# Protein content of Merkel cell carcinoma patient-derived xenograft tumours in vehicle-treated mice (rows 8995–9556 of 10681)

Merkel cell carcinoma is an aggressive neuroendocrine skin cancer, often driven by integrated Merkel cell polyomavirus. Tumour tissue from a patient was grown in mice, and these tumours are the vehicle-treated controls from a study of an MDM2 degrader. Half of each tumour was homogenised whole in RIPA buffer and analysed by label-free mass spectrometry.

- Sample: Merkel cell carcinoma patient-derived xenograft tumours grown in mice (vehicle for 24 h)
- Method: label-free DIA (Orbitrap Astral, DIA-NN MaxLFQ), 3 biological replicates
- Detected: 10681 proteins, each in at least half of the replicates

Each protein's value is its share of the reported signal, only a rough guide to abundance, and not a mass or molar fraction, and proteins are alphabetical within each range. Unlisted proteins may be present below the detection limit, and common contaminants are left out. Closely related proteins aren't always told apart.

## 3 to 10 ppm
ABCD2; ACSL5; ACVR1; ADAMTS12; ADCY8; ADCY9; ADGRL2; ALDH3B1; ANKRD46; AP5S1; APH1B; ARHGEF40; ASB1; ATG4D; BACH1; BLNK; BMP8B/BMP8A; C6orf120.
C7; CABLES1; CACNA1A; CACNA1B; CCDC112; CCDC62; CD82; CDC25C; CDCA2; CDIN1; CERK; CFP; CHCHD7; CHIC2; CLCN6; CLDN3; CNTROB; CYP2W1.
DHRS2; DIAPH3; DMC1; DNA2; DPF1; DUS4L; ELOVL4; EPHA3; FBF1; FBLN7; FCGRT; FCN2; FGF2; FHIP2B; FNIP1; GABPB1; GFOD1; GFY.
GNG11; GRIK3; GSTO2; HIGD1C; HPS3; HS3ST1; ID4; IFT57; ITGA9; JPH2; KCNIP3; KCTD21; KCTD9; KDM6B; KDM7A; LARGE1; LMF1; LPCAT2.
LRFN4; MALSU1; MAP3K11; MARVELD3; MCM10; MCMDC2; MEIS3P2/MEIS3; METAP1D; MIER2; MLLT3; MRS2; MUC19; MXD4; NELL1; NKIRAS1; NLRP2; NPHS1; NRROS.
OAS1; OLFML2A; PCDHGC4; PDE8A; PLIN3; PLXNB3; PNPLA7; POLL; PROM1; PRORSD1P; PRR3; PRXL2C; PYROXD1; RAB28; RAB32; RASEF; RASGRP1; RIMS3.
RIPOR1; RRAGB; SDHAF4; SEC16B; SESN1; SLC16A2; SLC22A23; SLC25A44; SMIM15; SNRNP35; SNX24; SORCS1; SOX2; SPMAP2; ST6GALNAC4; SUGCT; TAF11; TAPBPL.
TBC1D9; TC2N; TESK2; TIGD5; TM2D3; TMEM17; TMEM59; TNFAIP8L2; TNS3; TOX; TPGS1; TRIM46; TRIM62; TSPAN6; TTC31; TTYH2; TUB; UGGT2.
UGT1A6; USP28; VDR; WFIKKN2; XPR1; XYLT2; ZBTB3; ZDHHC6; ZNF200; ZNF235; ZNF275; ZNF296; ZNF500; ZNF536; ZNF544; ZNF572; ZNF658; ZNF680.
ZNF766; ZNF79.

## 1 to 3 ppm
ABAT; ABCD4; ABCG1; ABHD15; ABHD2; ACAD11; ACTN3; ADAMTS7; ADH1C; AKAIN1; AKAP5; AKR1C2; AKR1C3; ANKRD10; ANKRD13D; ANKRD16; ANKRD49; AP1S3.
AP5B1; AP5M1; AREL1; ARHGAP30; ARHGAP9; ARHGEF19; ARL5B; ARMC5; ARMCX1; ARNT2; ARRDC1; ARV1; ASB6; ASB7; ATF6; ATPSCKMT; AXL; B3GNT8.
B4GALNT4; BBC3; BBS1; BEX1; BIN3; BIRC5; BMP7; BRF2; BTBD10; BTBD9; C11orf96; C1orf159; C1QTNF1; C1QTNF7; CA5B; CABLES2; CAP2; CCDC102A.
CCDC144CP; CCDC15; CCDC88B; CD276; CD99; CDC37L1; CDC42EP3; CDH3; CDK6; CELSR3; CEP162; CEP164; CEP55; CEP72; CEP89; CFLAR; CHST8; CINP.
CKM; CLUAP1; CMAHP; COL6A6; CPN1; CPNE8; CPZ; CREB3L2; CREBZF; CRY1; CTSF; CYSTM1; DAPK1; DCUN1D3; DDX60; DEGS2; DEPDC1B; DHDDS.
DLC1; DNMBP; DOCK3; DRAM2; DSP; DUSP7; DUSP9; DYRK1B; DZIP3; EEF1AKMT2; ELP5; EN2; ENOX1; ENTPD2; EOLA1/EOLA2; ERCC6L2; ESRRA; ETFRF1.
EXO1; EXO5; F13B; F5; FAM171A1; FAM20C; FBXL4; FBXO31; FBXW7; FCGBP; FGD3; FGFR1; FOLH1; FOXN1; FPGS; FRMD4A; FRMD6; FSTL4.
FUT4; GABARAPL1; GALNT17; GARRE1; GAS2L1; GAS2L3; GAS7; GNA15; GPBP1L1; GRAMD1B; GSTM4; GTF2H5; GTF2IRD2B; GUCD1; GULP1; HECW1; HELQ; HNRNPCL3/HNRNPCL1/HNRNPCL4.
HOXD10; HPN; HPS6; HRH3; HTRA3; ID1; IFRD2; IFT20; IGSF9; IKBKE; IL16; IMMP2L; INHBB; INKA1; IP6K2; ITGA2; ITPKC; JAZF1.
JMJD4; JOSD1; KCNJ5; KIF21B; KIRREL1; KIZ; KMT5A; LIMK1; LIN52; LIN7B; LIPT2; LPXN; LRIG2; LRRC1; LRRC24; LRRC75A; LZTS2; MAG.
MAP9; MAPK8IP1; MARCHF7; MAST3; MBOAT1; MCOLN1; MCOLN3; MED12L; MEGF6; MEX3C; MICU2; MISP; MKNK2; MME; MPPE1; MTERF2; MTHFD2L; MTSS1.
MUSTN1; MXD1; MYB; MYBPC1; MYT1L; MZF1; NALF2; NCAM2; NCKAP5L; NCR3LG1; NECTIN4; NMRK1; NOS3; NPR3; NRBF2; NRN1; NUAK1; NYAP2.
OSTM1; PAMR1; PAQR3; PARVB; PCGF5; PCTP; PDE4C; PEX2; PGBD2; PGF; PHLDA2; PHYHD1; PIDD1; PIK3R3; PLA2G12A; PLAAT3; PLCD1; PLEK2.
PLEKHB2; PLEKHG2; PLPP5; POC1A; POLM; POLR3GL; PPFIA2; PPP2R2C; PPT2; PRADC1; PRKAB2; PRKCB; PTPRD; PTPRM; PTPRN2; PXYLP1; RAB3B; RAB43.
RAB9B; RAD51B; RAPGEF4; RAPGEF5; RARG; RBL1; RBM48; RBMS2; RECK; REEP2; REM1; RFESD; RFX2; RFXANK; RGMA; RGS14; RIC1; RMDN2.
RMND5B; RNF111; RNF166; RNFT2; RUNDC1; RUNX1; RWDD2A; SARAF; SCAMP5; SCRT2; SDC4; SECISBP2; SELENOW; SEPTIN6; SERPINI1; SGCE; SGK3; SH2D2A.
SH2D3A; SH2D4A; SH3YL1; SHB; SHC2; SIDT2; SKA3; SLC35B3; SLC35C1; SLC37A2; SLC39A11; SLC9B2; SMAD3; SMOC2; SNX11; SNX14; SNX19; SNX33.
SOS2; SPPL3; SPRYD3; ST3GAL4; STK40; STOX2; SULF1; SUV39H1; SWI5; SWSAP1; TBC1D14; TBC1D30; TGFB1; TGFB2; THBS4; TICRR; TLR9; TMEM101.
TMEM141; TMEM143; TMEM164; TMEM231; TMEM67; TMOD1; TPST1; TRANK1; TRIM2; TRIM37; TRPA1; TRPV2; TSC22D2; TSPAN5; TSPYL4; TTC39A; TTLL7; TXLNGY.
TXNL4B; TYW5; UBXN2A; UNC119; USP54; USP6NL; UST; VAX2; VCF1; VWF; WDR25; WDR53; WWC2; YAE1; ZBTB26; ZBTB39; ZBTB8A; ZDHHC16.
ZFHX2; ZFHX4; ZFP36L1; ZFTA; ZFY; ZGRF1; ZMAT3; ZNF135; ZNF174; ZNF202; ZNF234; ZNF25; ZNF253; ZNF302; ZNF304; ZNF32; ZNF334; ZNF33A.
ZNF34; ZNF354A; ZNF385C; ZNF391; ZNF41; ZNF410; ZNF43; ZNF432; ZNF444; ZNF45; ZNF518A; ZNF527; ZNF546; ZNF548; ZNF552; ZNF589; ZNF689; ZNF692.
ZNF816; ZNF883.